Title: Cullin-4A (Cul4a), Mus musculus

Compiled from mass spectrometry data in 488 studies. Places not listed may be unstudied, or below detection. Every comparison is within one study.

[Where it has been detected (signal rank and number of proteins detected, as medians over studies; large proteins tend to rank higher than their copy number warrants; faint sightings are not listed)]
* spermatocytes — no. 750 of 7000 (1 study)
* lens fiber cells — no. 460 of 2300 (1 study)
* diaphragm — no. 840 of 6100 (1 study)
* reticulocytes — no. 500 of 2000 (1 study)
* cortical astrocytes — no. 1100 of 6500 (1 study)
* NSC-34 cells — no. 1100 of 6300 (1 study)
* MH22a cells — no. 1100 of 6300 (1 study)
* B16 cells — no. 1100 of 5600 (1 study)
* activated CD4+ T cells — no. 1000 of 4600 (2 studies, 850 to 1200)
* lung fibroblasts — no. 1300 of 7100 (1 study)
* muscle — no. 930 of 3500 (2 studies, 760 to 1100)
* B16-F10 cells — no. 1400 of 7400 (1 study)
* late 1-cell embryo — no. 1200 of 5200 (2 studies, 640 to 1700)
* LLC cells — no. 1200 of 5500 (1 study)
* Th2 cells — no. 1400 of 7200 (2 studies, 1200 to 1600)
* full-grown oocytes — no. 1000 of 3800 (2 studies, 860 to 1200)
* thoracic aorta — no. 1500 of 7900 (1 study)
* Th17 cells — no. 1400 of 6000 (1 study)
* MII oocytes — no. 1300 of 5200 (3 studies, 630 to 1700)
* N9 microglia — no. 1500 of 6300 (1 study)
* alveolar type 2 cells — no. 1100 of 3700 (1 study)
* mini-oocytes — no. 1400 of 6000 (1 study)
* round spermatids — no. 1500 of 6100 (2 studies, 560 to 2400)
* thalamus — no. 1800 of 8800 (1 study)
* large intestine — no. 1600 of 7300 (1 study)
* pericytes — no. 1400 of 5000 (1 study)
* gonadal adipose tissue — no. 1600 of 6400 (1 study)
* neural retina — no. 1600 of 6200 (2 studies, 1300 to 1900)
* rectus femoris muscle — no. 1000 of 2700 (1 study)
* embryo head — no. 1700 of 7400 (1 study)
* spleen — no. 1700 of 7000 (10 studies, middle half 1200 to 3000)
* pancreatic epithelial cells — no. 1500 of 5400 (1 study)
* oocytes — no. 1200 of 3600 (4 studies, 300 to 1700)
* hepatocytes — no. 1700 of 6600 (3 studies, 1600 to 3800)
* podocytes — no. 1600 of 5500 (2 studies, 1500 to 1600)
* late 2-cell embryo — no. 1600 of 5200 (2 studies, 880 to 2200)
* ML-1 cells — no. 1800 of 7000 (1 study)
* cardiomyocytes — no. 1700 of 5800 (2 studies, 1200 to 2100)
* retinal progenitor cells — no. 1500 of 4700 (1 study)
* bone marrow — no. 1700 of 6200 (3 studies, 930 to 1800)
* spinal cord — no. 1600 of 5400 (2 studies, 470 to 2800)
* E0771 cells — no. 1700 of 6000 (1 study)
* spermatogonia — no. 1700 of 5900 (2 studies, 880 to 2600)
* skeletal muscle — no. 1400 of 3700 (12 studies, middle half 1200 to 1800)
* left atrium — no. 1700 of 5300 (2 studies, 1400 to 1900)
* glomeruli — no. 2300 of 9700 (1 study)
* liver endothelial cells — no. 1500 of 4100 (1 study)
* ovary — no. 1900 of 6900 (2 studies, 1000 to 2800)
* back skin dermis — no. 1000 of 1900 (1 study)
* quadriceps muscle — no. 1300 of 3100 (3 studies, 990 to 2400)
* embryo — no. 1700 of 5400 (2 studies, 970 to 2500)
* triceps brachii muscle — no. 1100 of 2000 (1 study)
* forebrain — no. 2100 of 7600 (1 study)
* gastrocnemius muscle — no. 1400 of 3400 (5 studies, 410 to 2600)
* testis — no. 1800 of 5500 (8 studies, middle half 1100 to 2200)
* tibialis anterior muscle — no. 1200 of 2500 (2 studies, 1100 to 1300)
* liver — no. 1800 of 5200 (71 studies, middle half 1400 to 2400)
* right atrium — no. 1800 of 5500 (2 studies, 1500 to 2200)
* anterior presomitic mesoderm — no. 2100 of 7500 (1 study)
* cultured hippocampal neurons — no. 1600 of 4400 (1 study)
* posterior presomitic mesoderm — no. 2100 of 7400 (1 study)
* pancreatic islets — no. 2100 of 7200 (4 studies, 1500 to 3200)
* nucleus pulposus — no. 1600 of 4300 (1 study)
* blood basophils — no. 1500 of 3700 (1 study)
* cortical thymic epithelial cells — no. 1400 of 2900 (1 study)
* T cells — no. 2200 of 7400 (1 study)
* colon epithelial cells — no. 2000 of 5800 (4 studies, 1700 to 3600)
* lung adenocarcinoma cells — no. 1900 of 5500 (1 study)
* glomerular endothelial cells — no. 1700 of 4000 (1 study)
* soleus muscle — no. 1800 of 4800 (5 studies, 1200 to 2700)
* blood progenitor cells — no. 2400 of 8300 (1 study)
* muscle satellite cells — no. 1400 of 2700 (1 study)
* ear dermis — no. 1200 of 2000 (1 study)
* tenocytes — no. 2100 of 6200 (1 study)
* nucleus accumbens — no. 1900 of 5400 (1 study)
* somites — no. 2300 of 7500 (1 study)
* embryonic fibroblasts — no. 2200 of 6400 (17 studies, middle half 1400 to 2900)
* heart left ventricle — no. 1800 of 4200 (5 studies, 1100 to 1900)
* calvarial osteoblasts — no. 1900 of 4800 (1 study)
* fibroblasts — no. 2200 of 6400 (2 studies, 2000 to 2400)
* NCU10K cells — no. 1700 of 3600 (1 study)
* 2-cell embryo — no. 1300 of 2200 (1 study)
* skeletal muscle fibers — no. 1200 of 1800 (1 study)
* Neuro-2a cells — no. 2400 of 7200 (2 studies, 1700 to 3100)
* 1-cell embryo — no. 1400 of 2500 (1 study)
* MutuDC cells — no. 2300 of 6400 (1 study)
* muscle-tendon junction — no. 1700 of 3400 (1 study)
* cardiac outflow tract — no. 2300 of 6200 (1 study)
* LM3 cells — no. 2200 of 5800 (1 study)
* neuroblastoma tumor — no. 2600 of 8200 (2 studies, 2000 to 3300)
* Y1 cells — no. 1700 of 3400 (1 study)
* hepatoma cells — no. 2700 of 8600 (1 study)
* brain — no. 2300 of 5900 (30 studies, middle half 1800 to 2700)
* activated splenocytes — no. 2100 of 5000 (1 study)
* spinal cord stem cell cultures — no. 2100 of 4900 (1 study)
* forepaw — no. 1700 of 3500 (1 study)
* right ventricle — no. 2100 of 4900 (3 studies, 1500 to 2600)
* stomach — no. 2600 of 7700 (3 studies, 1200 to 3500)
* cerebral cortex — no. 2400 of 6500 (10 studies, middle half 1800 to 2700)
* left ventricle — no. 2100 of 4800 (5 studies, 1600 to 2500)
* retina — no. 2000 of 4500 (9 studies, middle half 1000 to 2200)
* spinal cord neural stem cells — no. 2200 of 5400 (1 study)
* bone marrow inflammatory monocytes — no. 2500 of 6700 (1 study)
* Paneth cells — no. 2000 of 4600 (1 study)
* midbrain — no. 2100 of 5100 (1 study)
* Paneth cells (Mus musculus with Salmonella enterica) — no. 2000 of 4600 (1 study)
* bEnd.3 cells — no. 2300 of 5600 (1 study)
* cortex — no. 2200 of 5400 (2 studies, 1700 to 2700)
* cortico-hippocampal neurons — no. 1900 of 3800 (1 study)
* heart — no. 2000 of 4400 (22 studies, middle half 1400 to 2400)
* astrocytes — no. 2500 of 6800 (2 studies, 1600 to 3500)
* lung tumor — no. 2200 of 5000 (2 studies, 2100 to 2300)
* striatum — no. 2400 of 5700 (7 studies, 1500 to 2900)
* mesangial cells — no. 1800 of 3500 (1 study)
* cerebellum — no. 2500 of 6300 (6 studies, 1700 to 4100)
* C2C12 myotubes — no. 1900 of 3700 (4 studies, 1400 to 2300)
* prefrontal cortex — no. 2400 of 5600 (4 studies, 1700 to 3600)
* small intestine — no. 2400 of 6000 (2 studies, 1300 to 3600)
* preCFU-E bone marrow progenitors — no. 2100 of 4400 (1 study)
* cortical neurons (Mus musculus with West Nile virus) — no. 2200 of 4800 (1 study)
* brain endothelial cells — no. 2100 of 4300 (3 studies, 730 to 2600)
* olfactory bulb — no. 2300 of 5200 (2 studies, 2200 to 2400)
* hypothalamus — no. 2500 of 6000 (7 studies, 290 to 3800)
* calvaria — no. 2200 of 4600 (1 study)
* mIMCD-3 cells — no. 2300 of 5100 (2 studies, 1700 to 2900)
* gonadal white adipocytes — no. 2900 of 7600 (1 study)
* tendon — no. 2000 of 3600 (1 study)
* distal colon — no. 2500 of 6000 (1 study)
* bone marrow neutrophils — no. 2000 of 3800 (2 studies, 2000 to 2100)
* brown adipose tissue — no. 2200 of 4500 (8 studies, middle half 1600 to 2400)
* kidney glomerulus — no. 3100 of 8800 (1 study)
* skin fibroblasts — no. 2400 of 5400 (1 study)
* primary myoblasts — no. 2300 of 5000 (2 studies)
* lung — no. 2600 of 6000 (14 studies, middle half 2100 to 3100)
* preosteoclasts — no. 2500 of 5600 (1 study)
* cortical neurons — no. 2500 of 5800 (6 studies, 1500 to 3000)
* Ba/F3 cells — no. 2400 of 5300 (2 studies, 2100 to 2700)
* proximal colon — no. 2600 of 5900 (1 study)
* C2C12 cells — no. 2600 of 6100 (2 studies, 2400 to 2800)
* hippocampal neurons — no. 2900 of 7300 (2 studies, 2500 to 3300)
* epididymal white adipose tissue — no. 2500 of 5500 (4 studies, 1100 to 3500)
* kidney medullary cells — no. 2200 of 4200 (1 study)
* kidney tubules — no. 2600 of 6100 (2 studies, 2500 to 2800)
* cortical GFP-negative cells — no. 2100 of 3900 (2 studies, 2100 to 2200)
* femur — no. 2700 of 6200 (1 study)
* hematopoietic progenitor cells — no. 2800 of 6600 (1 study)
* bone marrow-derived macrophages — no. 2700 of 6200 (5 studies, 1600 to 3100)
* pancreas — no. 2900 of 7000 (3 studies, 1900 to 3000)
* NIH-3T3 cells — no. 2500 of 5300 (6 studies, 1900 to 3400)
* hippocampus — no. 2400 of 4900 (28 studies, middle half 2000 to 2800)
* neocortex — no. 2500 of 5100 (1 study)
* primary neurons — no. 3300 of 9200 (1 study)
* muscle stem cells — no. 2700 of 5900 (2 studies, 2300 to 3100)
* forearm bone — no. 2800 of 6400 (1 study)
* pelvis — no. 2700 of 6100 (1 study)
* colon — no. 2700 of 5700 (6 studies, 1200 to 5000)
* cancer-associated fibroblasts — no. 2600 of 5500 (1 study)
* head — no. 2700 of 5800 (1 study)
* subcutaneous adipose tissue — no. 3300 of 8700 (1 study)
* MIN6 cells — no. 2700 of 5600 (2 studies, 1700 to 3700)
* ileum — no. 2800 of 6100 (1 study)
* sperm — no. 2400 of 4600 (2 studies, 2100 to 2800)
* kidney — no. 2800 of 5800 (20 studies, middle half 2400 to 3100)
* cortical cultures — no. 2400 of 4200 (1 study)
* forebrain excitatory neurons — no. 2500 of 4700 (1 study)
* cortical cultures (Mus musculus with Human alphaherpesvirus 1) — no. 2400 of 4100 (1 study)
* MEF cells — no. 2600 of 5100 (1 study)
* inhibitory forebrain neurons — no. 2300 of 3800 (1 study)
* granulosa cells — no. 2100 of 3200 (1 study)
* visceral adipose tissue — no. 3600 of 8700 (1 study)
* CD4+ T cells — no. 3200 of 7100 (6 studies, 2700 to 4100)
* preMegE bone marrow progenitors — no. 2500 of 4200 (1 study)
* intestine — no. 3300 of 7600 (3 studies, 2900 to 4500)
* colon (Mus musculus with Citrobacter rodentium) — no. 2700 of 4700 (1 study)
* RAW264.7 cells — no. 2800 of 5300 (3 studies, 2600 to 3300)
* embryonic stem cells — no. 2900 of 5500 (12 studies, middle half 1900 to 3500)
* sublingual gland — no. 2400 of 3900 (1 study)
* synovial fluid cells — no. 2200 of 3100 (1 study)
* iKras PDAC cells — no. 2800 of 5100 (1 study)
* AML cells — no. 2900 of 5600 (1 study)
* lymph node T cells — no. 3300 of 7000 (1 study)
* CLU177 cells — no. 2600 of 4100 (1 study)
* naive CD4+ T cells — no. 2700 of 4500 (1 study)
* lung neutrophils — no. 2600 of 4200 (1 study)
* J774A.1 cells — no. 3100 of 5900 (1 study)
* spleen B cells — no. 3100 of 5900 (2 studies, 3000 to 3200)
* dentate gyrus granule cell layer — no. 2500 of 3700 (1 study)
* submandibular gland — no. 2600 of 3900 (1 study)
* fetal liver HSPCs — no. 2500 of 3800 (1 study)
* gastruloids — no. 2800 of 4400 (1 study)
* immortalized macrophages — no. 2900 of 4900 (1 study)
* macrophages — no. 3100 of 5500 (2 studies, 2700 to 3400)
* back skin — no. 2500 of 3600 (1 study)
* B cells — no. 3500 of 6800 (2 studies, 2900 to 4200)
* activated B cells — no. 3800 of 7800 (2 studies, 3100 to 4500)
* BV-2 cells — no. 3700 of 7100 (2 studies, 3100 to 4300)
* glomerulus — no. 3100 of 5100 (4 studies, 1500 to 4000)
* microglia — no. 3500 of 6500 (6 studies, 1700 to 4000)
* liver sinusoidal endothelial cells — no. 3500 of 6500 (1 study)
* pluripotent stem cells — no. 3700 of 7000 (1 study)
* IMG microglial cells — no. 3900 of 7700 (2 studies, 3600 to 4200)
* intestinal organoids — no. 3300 of 5300 (2 studies, 2800 to 3700)
* blood myeloid cells — no. 3500 of 6000 (1 study)
* CD8+ T cells — no. 3800 of 7100 (7 studies, 1700 to 4600)
* immortalized bone marrow-derived macrophages — no. 3400 of 5700 (2 studies, 3300 to 3500)
* peritoneal macrophages — no. 3800 of 6800 (1 study)
* cytotoxic T cells — no. 3800 of 6800 (3 studies, 3700 to 3900)
* spinal cord macrophages — no. 4200 of 8400 (1 study)
* pancreatic cancer organoids — no. 3300 of 5100 (1 study)
* thymus — no. 4200 of 7900 (2 studies, 4000 to 4400)
* adipose tissue — no. 3800 of 6500 (1 study)
* subcutaneous white adipose tissue — no. 3800 of 6100 (3 studies, 1600 to 4000)
* small cell lung cancer cells — no. 3700 of 5700 (1 study)
* cultured microglia — no. 4200 of 7000 (1 study)
* intestinal epithelial cells — no. 4300 of 7300 (1 study)
* BMA3.1A7 cells — no. 3800 of 5500 (1 study)
* Hepa 1-6 cells — no. 4600 of 7800 (1 study)
* CGR8 cells — no. 4100 of 6000 (1 study)
* pancreatic cancer cells — no. 4800 of 7100 (1 study)

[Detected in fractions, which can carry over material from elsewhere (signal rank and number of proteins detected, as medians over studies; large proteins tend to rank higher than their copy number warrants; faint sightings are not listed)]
* gastrocnemius muscle, soluble fraction — no. 300 of 4300 (1 study)
* dental epithelium, cytoplasm — no. 200 of 790 (1 study)
* forebrain excitatory neurons, nucleus — no. 360 of 2100 (1 study)
* embryonic stem cells, mitotic chromosomes — no. 520 of 3100 (1 study)
* blood plasma, extracellular vesicles — no. 420 of 1500 (1 study)
* embryonic stem cells, chromatin — no. 1200 of 7900 (1 study)
* primary myoblasts, cytoplasm — no. 960 of 3800 (1 study)
* heart left ventricle, soluble fraction — no. 1000 of 3800 (1 study)
* heart, membranes — no. 1200 of 4900 (1 study)
* liver, cytoplasm — no. 1600 of 6600 (1 study)
* striatum, synaptosomes — no. 1800 of 7800 (1 study)
* hippocampus, cytosol — no. 1900 of 7800 (1 study)
* C2C12 cells, nucleus — no. 1700 of 5800 (1 study)
* cerebral cortex, synaptoneurosomes — no. 2100 of 8600 (1 study)
* cerebral cortex, cytosol — no. 2000 of 8200 (1 study)

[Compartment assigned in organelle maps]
* nucleus — RAW264.7 cells
* cytoplasm — liver

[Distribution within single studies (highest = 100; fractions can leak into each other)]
* liver 100, brain 53, kidney 53
* MII oocytes 100, late 1-cell embryo 97, late 2-cell embryo 77, 4-cell embryo 75, down to blastocyst 34
* BV-2 cells 100, microglia 57, cultured microglia 33
* fractions of 4T1 cells: large extracellular vesicles 100, 2800 g pellet 72, small extracellular vesicles 60, blebbisomes 45, down to motile vesicles 16

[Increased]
* LPS + IL-4 stimulation vs naive, in primary B cells from mouse lymph nodes, activated in culture: 2x (n=3)
* TLR9 ligand added vs none, in wild-type B cells stimulated with anti-IgM and anti-CD40, in splenic CD23+ B cells from mice, purified and stimulated in vitro: 1.4x (n=4)
* TLR9 ligand added vs none, in Rock1 knockout B cells stimulated with anti-IgM and anti-CD40, in splenic CD23+ B cells from mice, purified and stimulated in vitro: 1.4x (n=4)
* 72 h of epiblast-like cell induction vs untreated, in mouse embryonic stem cells (E14TG2a) differentiated towards epiblast-like cells: 2.1x (n=4)
* 120 h vs 0 h, in mouse embryonic stem cell-derived gastruloids: 1.9x (n=3)
* 72 h vs 0 h, in mouse embryonic stem cell-derived gastruloids: 2x (n=3)
* 96 h vs 0 h, in mouse embryonic stem cell-derived gastruloids: 2.3x (n=3)

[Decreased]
* anti-IgM (40 h) vs naive, in B cells purified from lymph nodes of adult C57BL/6 mice: 1.6x (n=3)
* serum/LIF steady state vs 2iL ground state, in mouse E14Tg2a embryonic stem cells: 2.2x (n=3)
* osmotic stress (sucrose 450 mosm/L, 24 h) vs control medium, both mock transfected, in mouse embryonic fibroblast (MEF) cells: 1.8x (n=5)
* osmotic stress (sucrose 450 mosm/L, 24 h) vs control medium, both Bpgm knockdown, in mouse embryonic fibroblast (MEF) cells: 1.7x (n=5)
* 4F mini-oocytes (day 21) vs in vivo fully grown oocytes, in oocyte-like cells (mini-oocytes) induced in culture from mouse embryonic stem cells vs fully grown oocytes collected from ovaries of mice: 2x (n=3)
* 8F mini-oocytes (day 21) vs in vivo fully grown oocytes, in oocyte-like cells (mini-oocytes) induced in culture from mouse embryonic stem cells vs fully grown oocytes collected from ovaries of mice: 2x (n=3)
* smooth muscle-specific LRP1 knockout vs wild type, in superior mesenteric artery of 14-week-old mice: quantified only in wild type (n=4)
* Stra8-Cre Rnu11 (U11 snRNA) knockout vs control, in testes of postnatal day 14 mice: 1.5x (n=3)

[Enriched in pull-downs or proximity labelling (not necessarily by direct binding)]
* flow-sorted mitotic chromosomes vs mitotic lysate pellet, in mitotic lysate pellet of metaphase-arrested mouse E14Tg2a embryonic stem cells: 4x (n=3)

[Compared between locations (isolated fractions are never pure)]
* MoVes vs small EVs, in extracellular vesicles from mouse 4T1 breast cancer cells: 3.2x lower (n=3)
* MoVes vs large EVs, in extracellular vesicles from mouse 4T1 breast cancer cells: 6.9x lower (n=3)
* distal vs proximal colon epithelium, in Mus musculus: 1.6x higher (n=4)
* BFP-positive vs reporter-negative cells, in FACS-sorted cells from mouse embryonic stem cell-derived gastruloids: 2.7x lower (n=3)
* kidney vs liver, ZT4, in Mus musculus nuclear extract: 2.2x lower (n=3)
* kidney vs liver, ZT7, in Mus musculus nuclear extract: 2.2x lower (n=3)
* left atrium vs left ventricle, in heart tissue of mice: 1.8x higher (n=3)
* liver vs brain, in Mus musculus: 1.9x higher (n=2)
* liver vs brain, in Mus musculus: 1.6x higher (n=2)
* lung vs liver, ZT7, in Mus musculus nuclear extract: 2.1x lower (n=3)

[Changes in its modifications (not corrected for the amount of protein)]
* S10 phosphorylation (Q3TCH7): enalapril and metoprolol vs saline, in sham-operated mice, in left ventricle tissue of adult mice: 7.5x lower (n=6)
* S10 phosphorylation (Q3TCH7): long-acting glucagon analogue vs vehicle, chow diet, in liver of mice: 1.8x higher (n=4)
* S10 phosphorylation (Q3TCH7): compound 258 (2 h) vs vehicle (2 h), in muscle bundles of mice: 4.2x higher (n=5)
* S10 phosphorylation (Q3TCH7): compound 258 (30 min) vs vehicle (30 min), in muscle bundles of mice: 6.2x higher (n=5)
* S10 phosphorylation (Q3TCH7): norepinephrine (30 min) vs untreated, in isolated pancreatic islets of mice: 1.7x lower (n=3)